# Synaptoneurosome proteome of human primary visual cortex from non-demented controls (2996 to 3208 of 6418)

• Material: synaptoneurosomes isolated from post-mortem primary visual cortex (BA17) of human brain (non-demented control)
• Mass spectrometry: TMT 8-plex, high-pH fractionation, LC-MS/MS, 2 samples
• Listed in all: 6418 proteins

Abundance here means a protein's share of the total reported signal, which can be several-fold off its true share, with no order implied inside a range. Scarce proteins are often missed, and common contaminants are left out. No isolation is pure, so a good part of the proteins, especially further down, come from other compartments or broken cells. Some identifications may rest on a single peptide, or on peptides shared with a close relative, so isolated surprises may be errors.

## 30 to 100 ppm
• Angio-associated migratory cell protein (AAMP)  known location: cell membrane and cytoplasm
• ATP-binding cassette sub-family C member 8 (ABCC8)  known location: cell membrane
• Acylphosphatase-1 (ACYP1)
• Disintegrin and metalloproteinase domain-containing protein 9 (ADAM9)  known location: cell membrane and secreted
• Adenylate cyclase type 5 (ADCY5)  known location: cell membrane and cell projection
• Arf-GAP domain and FG repeat-containing protein 2 (AGFG2)
• 1-acyl-sn-glycerol-3-phosphate acyltransferase delta (AGPAT4)  known location: endoplasmic reticulum
• Arginyl-tRNA--protein transferase 1 (ATE1)  known location: nucleus and cytoplasm
• Autophagy-related protein 13 (ATG13)  known location: cytoplasm and cytosol
• Ataxin-2 (ATXN2)  known location: cytoplasm
• cDNA FLJ51404, highly similar to Netrin receptor DCC (B4DYX2)
• Beta-1,4-glucuronyltransferase 1 (B4GAT1)  known location: Golgi
• BRISC and BRCA1-A complex member 1 (BABAM1)  known location: cytoplasm and nucleus
• Branched-chain alpha-ketoacid dehydrogenase kinase (BCKDK)  known location: mitochondrion
• Biogenesis of lysosome-related organelles complex 1 subunit 1 (BLOC1S1)  known location: mitochondrion and cytoplasm
• Bridge-like lipid transfer protein family member 3A (BLTP3A)  known location: late endosome
• Vesicle transport protein SEC20 (BNIP1)  known location: endoplasmic reticulum and mitochondrion
• BolA-like protein 3 (BOLA3)  known location: mitochondrion
• Bisphosphoglycerate mutase (BPGM)
• Mitotic checkpoint protein BUB3 (BUB3)  known location: nucleus and chromosome
• Protein C3orf33 (C3orf33)  known location: membrane and secreted
• UPF0415 protein C7orf25 (C7orf25)
• Carbonic anhydrase 14 (CA14)  known location: membrane
• Caprin-1 (CAPRIN1)  known location: cytoplasm and cytoplasmic ribonucleoprotein granule
• Coiled-coil domain-containing protein 162 (CCDC162P)
• PAT complex subunit CCDC47 (CCDC47)  known location: endoplasmic reticulum and rough endoplasmic reticulum membrane
• CD151 antigen (CD151)  known location: cell membrane
• Membrane cofactor protein (CD46)  known location: cytoplasmic vesicle and secretory vesicle
• Ubiquitin-conjugating enzyme E2 R1 (CDC34)  known location: cytoplasm and nucleus
• Cyclin-dependent kinase 14 (CDK14)  known location: cell membrane and cytoplasm
• Ceramide synthase 1 (CERS1)  known location: endoplasmic reticulum
• Ceramide transfer protein (CERT1)  known location: cytoplasm and Golgi
• Charged multivesicular body protein 1b (CHMP1B)  known location: cytoplasm and cytosol
• Chloride channel CLIC-like protein 1 (CLCC1)  known location: endoplasmic reticulum
• Claudin domain-containing protein 1 (CLDND1)
• Calsyntenin-3 (CLSTN3)  known location: postsynaptic cell membrane and endoplasmic reticulum
• Citramalyl-CoA lyase, mitochondrial (CLYBL)  known location: mitochondrion
• Contactin-associated protein-like 4 (CNTNAP4)  known location: presynaptic cell membrane
• Coatomer subunit zeta-1 (COPZ1)  known location: cytoplasm and Golgi
• Coenzyme Q-binding protein COQ10 homolog B, mitochondrial (COQ10B)  known location: mitochondrion
• Cytoplasmic polyadenylation element-binding protein 3 (CPEB3)  known location: cytoplasm and nucleus
• Dephospho-CoA kinase domain-containing protein (DCAKD)
• Protein DDI1 homolog 2 (DDI2)  known location: cytoplasm and cytosol
• Diacylglycerol kinase epsilon (DGKE)  known location: membrane and cytoplasm
• Dehydrogenase/reductase SDR family member 1 (DHRS1)  known location: endoplasmic reticulum
• Dehydrogenase/reductase SDR family member 4 (DHRS4)  known location: peroxisome and nucleus
• ATP-dependent RNA helicase DHX15 (DHX15)  known location: nucleus and nucleolus
• ELAV-like protein 1 (ELAVL1)  known location: cytoplasm and nucleus
• Ephrin type-B receptor 1 (EPHB1)  known location: cell membrane and early endosome membrane
• EPM2A-interacting protein 1 (EPM2AIP1)  known location: endoplasmic reticulum
• Receptor tyrosine-protein kinase erbB-4 (ERBB4)  known location: cell membrane and nucleus
• Enhancer of rudimentary homolog (ERH)  known location: nucleus
• ERI1 exoribonuclease 3 (ERI3)
• Ena/VASP-like protein (EVL)  known location: cytoplasm and cytoskeleton
• Fatty acid-binding protein, brain (FABP7)  known location: cytoplasm
• Fumarylacetoacetase (FAH)
• Protein FAM210A (FAM210A)  known location: membrane and mitochondrion
• Tumor necrosis factor receptor superfamily member 6 (FAS)  known location: cell membrane and membrane raft
• Fibroblast growth factor 1 (FGF1)  known location: secreted and cytoplasm
• Bis(5'-adenosyl)-triphosphatase (FHIT)  known location: cytoplasm and mitochondrion
• Peptidyl-prolyl cis-trans isomerase FKBP1A (FKBP1A)  known location: cytoplasm and cytosol
• Peptidyl-prolyl cis-trans isomerase FKBP2 (FKBP2)  known location: endoplasmic reticulum
• Formin-like protein 1 (FMNL1)  known location: cytoplasm and cell membrane
• FERM domain-containing protein 4A (FRMD4A)  known location: cytoplasm and cytoskeleton
• FERM and PDZ domain-containing protein 4 (FRMPD4)  known location: cell projection and dendritic spine
• Ferritin light chain (FTL)  known location: cytoplasmic vesicle and autophagosome
• Alpha-ketoglutarate-dependent dioxygenase FTO (FTO)
• Frataxin, mitochondrial (FXN)  known location: mitochondrion and cytoplasm
• Gamma-aminobutyric acid receptor subunit alpha-3 (GABRA3)  known location: postsynaptic cell membrane and cell membrane
• Glutamine amidotransferase-like class 1 domain-containing protein 1 (GATD1)  known location: secreted and early endosome
• Lysosomal acid glucosylceramidase (GBA1)  known location: lysosome
• Glutamate--cysteine ligase regulatory subunit (GCLM)
• Glucose-induced degradation protein 8 homolog (GID8)  known location: cytoplasm and nucleus
• Glutaredoxin-1 (GLRX)  known location: cytoplasm
• Golgin subfamily A member 4 (GOLGA4)  known location: cytoplasm and Golgi
• Golgin subfamily A member 7 (GOLGA7)  known location: Golgi
• GPI-anchor transamidase component GPAA1 (GPAA1)  known location: endoplasmic reticulum
• GRAM domain-containing protein 4 (GRAMD4)  known location: mitochondrion and endoplasmic reticulum
• Gasdermin-E (GSDME)  known location: cell membrane and cytoplasm
• Glycogen synthase kinase-3 alpha (GSK3A)
• Maleylacetoacetate isomerase (GSTZ1)
• Histone H1.10 (H1-10)  known location: nucleus and chromosome
• Histone H3.3 (H3-3A)  known location: nucleus and chromosome
• CRAL-TRIO domain-containing protein (H7C417)
• Signal peptide peptidase (HM13)  known location: endoplasmic reticulum and membrane
• Heterogeneous nuclear ribonucleoprotein A/B (HNRNPAB)  known location: nucleus and cytoplasm
• Insulin-like growth factor 1 receptor (IGF1R)  known location: cell membrane
• Scaffold protein ILK (ILK)  known location: cell junction and focal adhesion
• Inositol polyphosphate 5-phosphatase K (INPP5K)  known location: endoplasmic reticulum and cytoplasm
• Phosphatidylinositol 3,4,5-trisphosphate 5-phosphatase 2 (INPPL1)  known location: cytoplasm and cytosol
• Inositol hexakisphosphate kinase 1 (IP6K1)  known location: cytoplasm and nucleus
• Junctional cadherin 5-associated protein (JCAD)  known location: cell junction and adherens junction
• Potassium voltage-gated channel subfamily A member 1 (KCNA1)  known location: cell membrane and membrane
• Potassium voltage-gated channel subfamily A member 6 (KCNA6/KCNA5)  known location: cell membrane
• Kv channel-interacting protein 4 (KCNIP4)  known location: cell membrane and cytoplasm
• Kelch-like protein 2 (KLHL2)  known location: cytoplasm and cytoskeleton
• Importin subunit alpha-7 (KPNA6)
• Trans-3-hydroxy-L-proline dehydratase (L3HYPDH)
• Lysosome-associated membrane glycoprotein 2 (LAMP2)  known location: lysosome and endosome membrane
• LEM domain-containing protein 2 (LEMD2)  known location: nucleus and cytoplasm
• LIM and senescent cell antigen-like-containing domain protein 1 (LIMS1)  known location: cell junction and focal adhesion
• Acyl-CoA:lysophosphatidylglycerol acyltransferase 1 (LPGAT1)  known location: endoplasmic reticulum
• Leucine-rich repeat flightless-interacting protein 1 (LRRFIP1)  known location: nucleus and cytoplasm
• Dual specificity mitogen-activated protein kinase kinase 7 (MAP2K7)  known location: nucleus and cytoplasm
• MAP/microtubule affinity-regulating kinase 4 (MARK4)  known location: cytoplasm and cytoskeleton
• Calcium uniporter protein, mitochondrial (MCU)  known location: mitochondrion
• Methyl-CpG-binding protein 2 (MECP2)  known location: nucleus
• Methionine aminopeptidase 1 (METAP1)  known location: cytoplasm
• Large ribosomal subunit protein bL20m (MRPL20)  known location: mitochondrion
• Large ribosomal subunit protein mL44 (MRPL44)  known location: mitochondrion
• Small ribosomal subunit protein uS2m (MRPS2)  known location: mitochondrion
• Small ribosomal subunit protein mS25 (MRPS25)  known location: mitochondrion
• Small ribosomal subunit protein mS31 (MRPS31)  known location: mitochondrion
• Myocardin-related transcription factor B (MRTFB)  known location: nucleus
• Myeloid-derived growth factor (MYDGF)  known location: secreted and endoplasmic reticulum
• N-acyl-phosphatidylethanolamine-hydrolyzing phospholipase D (NAPEPLD)  known location: Golgi and early endosome membrane
• NADH dehydrogenase [ubiquinone] 1 alpha subcomplex assembly factor 3 (NDUFAF3)  known location: nucleus and mitochondrion
• Neudesin (NENF)  known location: secreted and extracellular space
• Sterol-4-alpha-carboxylate 3-dehydrogenase, decarboxylating (NSDHL)  known location: endoplasmic reticulum and lipid droplet
• Cytosolic 5'-nucleotidase 1A (NT5C1A)  known location: cytoplasm
• Iron-sulfur cluster transfer protein NUBPL (NUBPL)  known location: mitochondrion
• NudC domain-containing protein 2 (NUDCD2)  known location: chromosome and centromere
• NACHT and WD repeat domain-containing protein 2 (NWD2)
• Noelin-3 (OLFM3)  known location: secreted and synapse
• Platelet-activating factor acetylhydrolase IB subunit alpha2 (PAFAH1B2)  known location: cytoplasm
• Probable proline--tRNA ligase, mitochondrial (PARS2)  known location: mitochondrion
• High affinity cAMP-specific and IBMX-insensitive 3',5'-cyclic phosphodiesterase 8B (PDE8B)
• Protein pelota homolog (PELO)  known location: cytoplasm
• Prefoldin subunit 4 (PFDN4)  known location: nucleus and cytoplasm
• Phytanoyl-CoA dioxygenase domain-containing protein 1 (PHYHD1)
• Cytoplasmic phosphatidylinositol transfer protein 1 (PITPNC1)  known location: cytoplasm
• 1-phosphatidylinositol 4,5-bisphosphate phosphodiesterase eta-2 (PLCH2)  known location: cytoplasm and cell membrane
• Major myelin proteolipid (PLP)
• Amidophosphoribosyltransferase (PPAT)
• Protoporphyrinogen oxidase (PPOX)  known location: mitochondrion
• Protein phosphatase inhibitor 2 (PPP1R2/PPP1R2B)
• Serine/threonine-protein phosphatase 2A 55 kDa regulatory subunit B delta isoform (PPP2R2D)  known location: cytoplasm
• Serine/threonine-protein phosphatase 2A 56 kDa regulatory subunit beta isoform (PPP2R5B)  known location: cytoplasm
• Serine/threonine-protein phosphatase 6 regulatory subunit 1 (PPP6R1)  known location: cytoplasm
• 5'-AMP-activated protein kinase subunit beta-2 (PRKAB2)
• Proteasome subunit alpha type-2 (PSMA2)  known location: cytoplasm and nucleus
• Proteasome subunit beta type-3 (PSMB3)  known location: cytoplasm and nucleus
• Proteasome activator complex subunit 2 (PSME2)
• Proteasome activator complex subunit 3 (PSME3)  known location: nucleus and cytoplasm
• Polypyrimidine tract-binding protein 2 (PTBP2)  known location: nucleus
• Parathymosin (PTMS)
• Tyrosine-protein phosphatase non-receptor type 1 (PTPN1)  known location: endoplasmic reticulum
• C-has/bas p21 protein (Q14007)
• Ras-related protein Rab-33A (RAB33A)  known location: cell membrane
• Ras-related C3 botulinum toxin substrate 3 (RAC3)  known location: cytoplasm and endomembrane system
• Ras-associated and pleckstrin homology domains-containing protein 1 (RAPH1)  known location: cell membrane and cell projection
• RNA-binding protein 12 (RBM12)  known location: nucleus
• All-trans-retinol 13,14-reductase (RETSAT)  known location: endoplasmic reticulum
• Regulator of G-protein signaling 12 (RGS12)  known location: nucleus and cytoplasm
• Regulator of G-protein signaling 14 (RGS14)  known location: nucleus and pml body
• E3 ubiquitin-protein ligase RNF126 (RNF126)  known location: cytoplasm and nucleus
• Rho-associated protein kinase 1 (ROCK1)  known location: cytoplasm and cytoskeleton
• Large ribosomal subunit protein eL18 (RPL18)  known location: cytoplasm and cytosol
• Large ribosomal subunit protein uL24 (RPL26)  known location: cytoplasm
• Small ribosomal subunit protein eS17 (RPS17)  known location: cytoplasm and nucleus
• Ribosomal protein S6 kinase beta-1 (RPS6KB1)  known location: synapse and synaptosome
• Regulatory-associated protein of mTOR (RPTOR)  known location: lysosome and cytoplasm
• Ribonucleoside-diphosphate reductase subunit M2 B (RRM2B)  known location: cytoplasm and nucleus
• Reticulon-4 receptor (RTN4R)  known location: cell membrane and membrane raft
• RUN and FYVE domain-containing protein 1 (RUFY1)  known location: early endosome membrane
• Sarcosine dehydrogenase, mitochondrial (SARDH)  known location: mitochondrion
• Neuroendocrine protein 7B2 (SCG5)  known location: secreted
• SEC23-interacting protein (SEC23IP)  known location: cytoplasmic vesicle and copii-coated vesicle membrane
• Protein transport protein Sec24B (SEC24B)  known location: cytoplasmic vesicle and copii-coated vesicle membrane
• Serine incorporator 1 (SERINC1)  known location: endoplasmic reticulum
• Protein SET (SET)  known location: cytoplasm and cytosol
• Protein Shroom2 (SHROOM2)  known location: apical cell membrane and cell junction
• Na(+)/citrate cotransporter (SLC13A5)  known location: cell membrane
• Solute carrier family 22 member 17 (SLC22A17)  known location: cell membrane and vacuole
• Brain mitochondrial carrier protein 1 (SLC25A14)  known location: mitochondrion
• Mitochondrial glutathione transporter SLC25A40 (SLC25A40)  known location: mitochondrion
• Zinc transporter ZIP6 (SLC39A6)  known location: cell membrane and cell projection
• Large neutral amino acids transporter small subunit 1 (SLC7A5)  known location: apical cell membrane and cell membrane
• SLIT and NTRK-like protein 4 (SLITRK4)  known location: membrane and cell membrane
• Synaptosomal-associated protein 29 (SNAP29)  known location: cytoplasm and Golgi
• Beta-1-syntrophin (SNTB1)  known location: cell membrane and sarcolemma
• Sorbitol dehydrogenase (SORD)  known location: mitochondrion and cell projection
• Signal peptidase complex subunit 2 (SPCS2)  known location: endoplasmic reticulum
• Sprouty-related, EVH1 domain-containing protein 1 (SPRED1)  known location: cell membrane and membrane
• Serine/threonine-protein kinase 32C (STK32C)
• Syntaxin-2 (STX2)  known location: membrane
• Syntaxin-4 (STX4)  known location: cell membrane and cell projection
• Synaptic vesicle glycoprotein 2C (SV2C)  known location: cytoplasmic vesicle and secretory vesicle
• Synapse-associated protein 1 (SYAP1)  known location: cytoplasm and perinuclear region
• Synaptotagmin-17 (SYT17)  known location: membrane
• TAR DNA-binding protein 43 (TARDBP)  known location: nucleus and cytoplasm
• Deoxyribonuclease TATDN1 (TATDN1)  known location: nucleus
• TRPM8 channel-associated factor 1 (TCAF1)  known location: cell membrane
• Thrombospondin type-1 domain-containing protein 7A (THSD7A)  known location: cell membrane and cell projection
• Thiamine-triphosphatase (THTPA)  known location: cytoplasm
• Mitochondrial import inner membrane translocase subunit Tim8 B (TIMM8B)  known location: mitochondrion
• Transmembrane and coiled-coil domains protein 2 (TMCC2)  known location: endoplasmic reticulum
• Transmembrane protein 181 (TMEM181)  known location: membrane
• Thioredoxin-related transmembrane protein 1 (TMX1)  known location: endoplasmic reticulum and mitochondrion
• Tumor necrosis factor receptor superfamily member 21 (TNFRSF21)  known location: cell membrane
• Trafficking protein particle complex subunit 1 (TRAPPC1)  known location: Golgi and endoplasmic reticulum
• Translin-associated protein X (TSNAX)  known location: cytoplasm and perinuclear region
• Thiosulfate sulfurtransferase (TST)  known location: mitochondrion
• Tetratricopeptide repeat protein 19, mitochondrial (TTC19)  known location: mitochondrion
• Thioredoxin reductase 1, cytoplasmic (TXNRD1)  known location: cytoplasm and nucleus
• SUMO-conjugating enzyme UBC9 (UBE2I)  known location: nucleus and cytoplasm
• Ubiquitin-conjugating enzyme E2 L3 (UBE2L3)  known location: nucleus and cytoplasm
• Ubiquitin-like protein 4A (UBL4A)  known location: cytoplasm and cytosol
• Vesicle transport through interaction with t-SNAREs homolog 1B (VTI1B)  known location: early endosome membrane and late endosome membrane
• Actin-binding protein WASF2 (WASF2)  known location: cytoplasm and cytoskeleton
• WD repeat-containing protein 26 (WDR26)  known location: cytoplasm and nucleus
• WD repeat-containing protein 91 (WDR91)  known location: early endosome membrane and late endosome membrane
• WAS/WASL-interacting protein family member 2 (WIPF2)  known location: cytoplasm and cytoskeleton